# SCO0608, Regulatory protein in Streptomyces coelicolor

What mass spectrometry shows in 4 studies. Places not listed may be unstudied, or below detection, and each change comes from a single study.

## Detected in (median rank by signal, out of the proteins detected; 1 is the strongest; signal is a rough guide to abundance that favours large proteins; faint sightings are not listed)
- cultured cells	no. 330 of 1900 (4 studies, 150 to 840)

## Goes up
- mycelium of Streptomyces coelicolor M145 from batch fermentations | 41 h vs 29 h after inoculation (after vs before phosphate depletion) | 2.4x (n=3)
- Streptomyces coelicolor colonies grown on SFM agar | strain 2H1A vs wild type | 2.1x (n=3)
- Streptomyces coelicolor colonies grown on SFM agar | strain 8H1B vs wild type | 1.9x (n=3)
- Streptomyces coelicolor colonies grown on SFM agar | strain 9H1A vs wild type | 1.6x (n=3)
- Streptomyces coelicolor colonies grown on SFM agar | strain 9H1B vs wild type | 1.9x (n=3)
- Streptomyces coelicolor A3(2) scbA deletion strains grown on solid 79NG medium | atrA overexpression vs empty vector, both in scbA deletion strain, 27 h | 1.5x (n=3)